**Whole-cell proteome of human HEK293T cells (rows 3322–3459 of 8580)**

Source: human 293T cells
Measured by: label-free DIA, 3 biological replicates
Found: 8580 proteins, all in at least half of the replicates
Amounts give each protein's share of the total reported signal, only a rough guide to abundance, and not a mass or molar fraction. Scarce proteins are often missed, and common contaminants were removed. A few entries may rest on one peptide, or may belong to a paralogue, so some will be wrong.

{"gene name": "DIMT1", "protein": "Dimethyladenosine transferase", "abundance (ppm)": 38}
{"gene name": "VPS13C", "protein": "Intermembrane lipid transfer protein VPS13C", "abundance (ppm)": 38}
{"gene name": "SLC33A1", "protein": "Acetyl-coenzyme A transporter 1", "abundance (ppm)": 38}
{"gene name": "IER3IP1", "protein": "Immediate early response 3-interacting protein 1", "abundance (ppm)": 38}
{"gene name": "NUP42", "protein": "Nucleoporin NUP42", "abundance (ppm)": 38}
{"gene name": "IFT172", "protein": "Intraflagellar transport protein 172 homolog", "abundance (ppm)": 38}
{"gene name": "FNDC3A", "protein": "Fibronectin type-III domain-containing protein 3A", "abundance (ppm)": 38}
{"gene name": "PEX14", "protein": "Peroxisomal membrane protein PEX14", "abundance (ppm)": 38}
{"gene name": "ACTR10", "protein": "Actin-related protein 10", "abundance (ppm)": 38}
{"gene name": "YEATS2", "protein": "YEATS domain-containing protein 2", "abundance (ppm)": 38}
{"gene name": "ZNF318", "protein": "Zinc finger protein 318", "abundance (ppm)": 38}
{"gene name": "CNOT10", "protein": "CCR4-NOT transcription complex subunit 10", "abundance (ppm)": 38}
{"gene name": "PPHLN1", "protein": "Periphilin-1", "abundance (ppm)": 38}
{"gene name": "FRG1", "protein": "Protein FRG1", "abundance (ppm)": 38}
{"gene name": "CD151", "protein": "CD151 antigen", "abundance (ppm)": 38}
{"gene name": "POLR3A", "protein": "DNA-directed RNA polymerase III subunit RPC1", "abundance (ppm)": 38}
{"gene name": "GSE1", "protein": "Genetic suppressor element 1", "abundance (ppm)": 38}
{"gene name": "OSBPL9", "protein": "Oxysterol-binding protein-related protein 9", "abundance (ppm)": 38}
{"gene name": "MSI1", "protein": "RNA-binding protein Musashi homolog 1", "abundance (ppm)": 38}
{"gene name": "SLC39A14", "protein": "Metal cation symporter ZIP14", "abundance (ppm)": 38}
{"gene name": "USP28", "protein": "Ubiquitin carboxyl-terminal hydrolase 28", "abundance (ppm)": 38}
{"gene name": "ACSS1", "protein": "Acetyl-coenzyme A synthetase 2-like, mitochondrial", "abundance (ppm)": 38}
{"gene name": "LAMTOR4", "protein": "Ragulator complex protein LAMTOR4", "abundance (ppm)": 38}
{"gene name": "DCP2", "protein": "m7GpppN-mRNA hydrolase", "abundance (ppm)": 38}
{"gene name": "ISG20L2", "protein": "Interferon-stimulated 20 kDa exonuclease-like 2", "abundance (ppm)": 38}
{"gene name": "MTPAP", "protein": "Poly(A) RNA polymerase, mitochondrial", "abundance (ppm)": 38}
{"gene name": "STEAP3", "protein": "Metalloreductase STEAP3", "abundance (ppm)": 38}
{"gene name": "AASS", "protein": "Alpha-aminoadipic semialdehyde synthase, mitochondrial", "abundance (ppm)": 38}
{"gene name": "CLASP1", "protein": "CLIP-associating protein 1", "abundance (ppm)": 38}
{"gene name": "YEATS4", "protein": "YEATS domain-containing protein 4", "abundance (ppm)": 38}
{"gene name": "PHIP", "protein": "PH-interacting protein", "abundance (ppm)": 38}
{"gene name": "RLIG1", "protein": "RNA ligase 1", "abundance (ppm)": 38}
{"gene name": "SMPDL3B", "protein": "Acid sphingomyelinase-like phosphodiesterase 3b", "abundance (ppm)": 38}
{"gene name": "RWDD4", "protein": "RWD domain-containing protein 4", "abundance (ppm)": 38}
{"gene name": "MROH1", "protein": "Maestro heat-like repeat-containing protein family member 1", "abundance (ppm)": 38}
{"gene name": "STXBP3", "protein": "Syntaxin-binding protein 3", "abundance (ppm)": 38}
{"gene name": "UBA5", "protein": "Ubiquitin-like modifier-activating enzyme 5", "abundance (ppm)": 38}
{"gene name": "PSMC3IP", "protein": "Homologous-pairing protein 2 homolog", "abundance (ppm)": 38}
{"gene name": "FXR2", "protein": "RNA-binding protein FXR2", "abundance (ppm)": 38}
{"gene name": "TDRKH", "protein": "Tudor and KH domain-containing protein", "abundance (ppm)": 38}
{"gene name": "HS1BP3", "protein": "HCLS1-binding protein 3", "abundance (ppm)": 37}
{"gene name": "CXADR", "protein": "Coxsackievirus and adenovirus receptor", "abundance (ppm)": 37}
{"gene name": "IGF2BP2", "protein": "Insulin-like growth factor 2 mRNA-binding protein 2", "abundance (ppm)": 37}
{"gene name": "POLR3E", "protein": "DNA-directed RNA polymerase III subunit RPC5", "abundance (ppm)": 37}
{"gene name": "CHEK1", "protein": "Serine/threonine-protein kinase Chk1", "abundance (ppm)": 37}
{"gene name": "HMG20A", "protein": "High mobility group protein 20A", "abundance (ppm)": 37}
{"gene name": "TIMM23", "protein": "Mitochondrial import inner membrane translocase subunit Tim23", "abundance (ppm)": 37}
{"gene name": "GATD1", "protein": "Glutamine amidotransferase-like class 1 domain-containing protein 1", "abundance (ppm)": 37}
{"gene name": "SCARB2", "protein": "Lysosome membrane protein 2", "abundance (ppm)": 37}
{"gene name": "OTUD5", "protein": "OTU domain-containing protein 5", "abundance (ppm)": 37}
{"gene name": "EGLN1", "protein": "Egl nine homolog 1", "abundance (ppm)": 37}
{"gene name": "CCDC134", "protein": "Coiled-coil domain-containing protein 134", "abundance (ppm)": 37}
{"gene name": "POLR1B", "protein": "DNA-directed RNA polymerase I subunit RPA2", "abundance (ppm)": 37}
{"gene name": "DDX28", "protein": "Probable ATP-dependent RNA helicase DDX28", "abundance (ppm)": 37}
{"gene name": "UBAP1", "protein": "Ubiquitin-associated protein 1", "abundance (ppm)": 37}
{"gene name": "USP19", "protein": "Ubiquitin carboxyl-terminal hydrolase 19", "abundance (ppm)": 37}
{"gene name": "SAMHD1", "protein": "Deoxynucleoside triphosphate triphosphohydrolase SAMHD1", "abundance (ppm)": 37}
{"gene name": "TM9SF4", "protein": "Transmembrane 9 superfamily member 4", "abundance (ppm)": 37}
{"gene name": "TRIM65", "protein": "E3 ubiquitin-protein ligase TRIM65", "abundance (ppm)": 37}
{"gene name": "CNOT9", "protein": "CCR4-NOT transcription complex subunit 9", "abundance (ppm)": 37}
{"gene name": "B2M", "protein": "Beta-2-microglobulin", "abundance (ppm)": 37}
{"gene name": "GLG1", "protein": "Golgi apparatus protein 1", "abundance (ppm)": 37}
{"gene name": "LSM2", "protein": "U6 snRNA-associated Sm-like protein LSm2", "abundance (ppm)": 37}
{"gene name": "GINS1", "protein": "DNA replication complex GINS protein PSF1", "abundance (ppm)": 37}
{"gene name": "PI4KB", "protein": "Phosphatidylinositol 4-kinase beta", "abundance (ppm)": 37}
{"gene name": "TSEN34", "protein": "tRNA-splicing endonuclease subunit Sen34", "abundance (ppm)": 37}
{"gene name": "SYNE2", "protein": "Nesprin-2", "abundance (ppm)": 37}
{"gene name": "VWA8", "protein": "von Willebrand factor A domain-containing protein 8", "abundance (ppm)": 37}
{"gene name": "SSBP3", "protein": "Single-stranded DNA-binding protein 3", "abundance (ppm)": 37}
{"gene name": "RFT1", "protein": "Man(5)GlcNAc(2)-PP-dolichol translocation protein RFT1", "abundance (ppm)": 37}
{"gene name": "EIF2B2", "protein": "Translation initiation factor eIF2B subunit beta", "abundance (ppm)": 37}
{"gene name": "ZBTB10", "protein": "Zinc finger and BTB domain-containing protein 10", "abundance (ppm)": 37}
{"gene name": "HMGA2", "protein": "High mobility group protein HMGI-C", "abundance (ppm)": 37}
{"gene name": "FBN2", "protein": "Fibrillin-2", "abundance (ppm)": 37}
{"gene name": "RBM19", "protein": "Probable RNA-binding protein 19", "abundance (ppm)": 37}
{"gene name": "ELOF1", "protein": "Transcription elongation factor 1 homolog", "abundance (ppm)": 37}
{"gene name": "C1orf52", "protein": "UPF0690 protein C1orf52", "abundance (ppm)": 37}
{"gene name": "RAD51AP1", "protein": "RAD51-associated protein 1", "abundance (ppm)": 37}
{"gene name": "PRPH", "protein": "Peripherin", "abundance (ppm)": 37}
{"gene name": "ACOX1", "protein": "Peroxisomal acyl-coenzyme A oxidase 1", "abundance (ppm)": 37}
{"gene name": "NDUFB3", "protein": "NADH dehydrogenase [ubiquinone] 1 beta subcomplex subunit 3", "abundance (ppm)": 37}
{"gene name": "ZCCHC3", "protein": "Zinc finger CCHC domain-containing protein 3", "abundance (ppm)": 37}
{"gene name": "ZNG1A", "protein": "Zinc-regulated GTPase metalloprotein activator 1A", "abundance (ppm)": 37}
{"gene name": "RNF181", "protein": "E3 ubiquitin-protein ligase RNF181", "abundance (ppm)": 37}
{"gene name": "KRAS", "protein": "GTPase KRas", "abundance (ppm)": 37}
{"gene name": "GMFB", "protein": "Glia maturation factor beta", "abundance (ppm)": 37}
{"gene name": "ADPGK", "protein": "ADP-dependent glucokinase", "abundance (ppm)": 37}
{"gene name": "ZNF512", "protein": "Zinc finger protein 512", "abundance (ppm)": 37}
{"gene name": "ALG6", "protein": "Dolichyl pyrophosphate Man9GlcNAc2 alpha-1,3-glucosyltransferase", "abundance (ppm)": 37}
{"gene name": "AKAP10", "protein": "A-kinase anchor protein 10, mitochondrial", "abundance (ppm)": 37}
{"gene name": "SCARB1", "protein": "Scavenger receptor class B member 1", "abundance (ppm)": 37}
{"gene name": "LATS1", "protein": "Serine/threonine-protein kinase LATS1", "abundance (ppm)": 37}
{"gene name": "ATP2A1", "protein": "Sarcoplasmic/endoplasmic reticulum calcium ATPase 1", "abundance (ppm)": 37}
{"gene name": "MSTO1", "protein": "Protein misato homolog 1", "abundance (ppm)": 36}
{"gene name": "TBK1", "protein": "Serine/threonine-protein kinase TBK1", "abundance (ppm)": 36}
{"gene name": "NRP2", "protein": "Neuropilin-2", "abundance (ppm)": 36}
{"gene name": "GTSE1", "protein": "G2 and S phase-expressed protein 1", "abundance (ppm)": 36}
{"gene name": "WDR70", "protein": "WD repeat-containing protein 70", "abundance (ppm)": 36}
{"gene name": "SNAPIN", "protein": "SNARE-associated protein Snapin", "abundance (ppm)": 36}
{"gene name": "SH3BGRL", "protein": "Adapter SH3BGRL", "abundance (ppm)": 36}
{"gene name": "USP40", "protein": "Ubiquitin carboxyl-terminal hydrolase 40", "abundance (ppm)": 36}
{"gene name": "ZC3H7B", "protein": "Zinc finger CCCH domain-containing protein 7B", "abundance (ppm)": 36}
{"gene name": "RAB35", "protein": "Ras-related protein Rab-35", "abundance (ppm)": 36}
{"gene name": "GNG7", "protein": "Guanine nucleotide-binding protein G(I)/G(S)/G(O) subunit gamma-7", "abundance (ppm)": 36}
{"gene name": "MOCOS", "protein": "Molybdenum cofactor sulfurase", "abundance (ppm)": 36}
{"gene name": "EMC3", "protein": "ER membrane protein complex subunit 3", "abundance (ppm)": 36}
{"gene name": "COPRS", "protein": "Coordinator of PRMT5 and differentiation stimulator", "abundance (ppm)": 36}
{"gene name": "AMMECR1", "protein": "Nuclear protein AMMECR1", "abundance (ppm)": 36}
{"gene name": "NOPCHAP1", "protein": "NOP protein chaperone 1", "abundance (ppm)": 36}
{"gene name": "ATP1B1", "protein": "Sodium/potassium-transporting ATPase subunit beta-1", "abundance (ppm)": 36}
{"gene name": "RBM5", "protein": "RNA-binding protein 5", "abundance (ppm)": 36}
{"gene name": "EIF4EBP2", "protein": "Eukaryotic translation initiation factor 4E-binding protein 2", "abundance (ppm)": 36}
{"gene name": "DCTN4", "protein": "Dynactin subunit 4", "abundance (ppm)": 36}
{"gene name": "GCAT", "protein": "2-amino-3-ketobutyrate coenzyme A ligase, mitochondrial", "abundance (ppm)": 36}
{"gene name": "PC", "protein": "Pyruvate carboxylase, mitochondrial", "abundance (ppm)": 36}
{"gene name": "SNRPD1", "protein": "Small nuclear ribonucleoprotein Sm D1", "abundance (ppm)": 36}
{"gene name": "KLRG2", "protein": "Killer cell lectin-like receptor subfamily G member 2", "abundance (ppm)": 36}
{"gene name": "AIDA", "protein": "Axin interactor, dorsalization-associated protein", "abundance (ppm)": 36}
{"gene name": "FAM91A1", "protein": "Protein FAM91A1", "abundance (ppm)": 36}
{"gene name": "PRSS12", "protein": "Neurotrypsin", "abundance (ppm)": 36}
{"gene name": "SENP1", "protein": "Sentrin-specific protease 1", "abundance (ppm)": 36}
{"gene name": "DYNLT1", "protein": "Dynein light chain Tctex-type 1", "abundance (ppm)": 36}
{"gene name": "CMSS1", "protein": "Protein CMSS1", "abundance (ppm)": 36}
{"gene name": "DCK", "protein": "Deoxycytidine kinase", "abundance (ppm)": 36}
{"gene name": "KIAA1671", "protein": "Uncharacterized protein KIAA1671", "abundance (ppm)": 36}
{"gene name": "ATXN2", "protein": "Ataxin-2", "abundance (ppm)": 36}
{"gene name": "INTS5", "protein": "Integrator complex subunit 5", "abundance (ppm)": 36}
{"gene name": "FLYWCH2", "protein": "FLYWCH family member 2", "abundance (ppm)": 36}
{"gene name": "DNAJC19", "protein": "Mitochondrial import inner membrane translocase subunit TIM14", "abundance (ppm)": 36}
{"gene name": "DNAJC3", "protein": "DnaJ homolog subfamily C member 3", "abundance (ppm)": 36}
{"gene name": "TRIM11", "protein": "E3 ubiquitin-protein ligase TRIM11", "abundance (ppm)": 36}
{"gene name": "LMAN2L", "protein": "VIP36-like protein", "abundance (ppm)": 36}
{"gene name": "CPSF4", "protein": "Cleavage and polyadenylation specificity factor subunit 4", "abundance (ppm)": 36}
{"gene name": "ARMC1", "protein": "Armadillo repeat-containing protein 1", "abundance (ppm)": 36}
{"gene name": "SPTY2D1", "protein": "Protein SPT2 homolog", "abundance (ppm)": 36}
{"gene name": "CKAP2", "protein": "Cytoskeleton-associated protein 2", "abundance (ppm)": 36}
{"gene name": "TRAF2", "protein": "TNF receptor-associated factor 2", "abundance (ppm)": 36}
{"gene name": "SNF8", "protein": "Vacuolar-sorting protein SNF8", "abundance (ppm)": 36}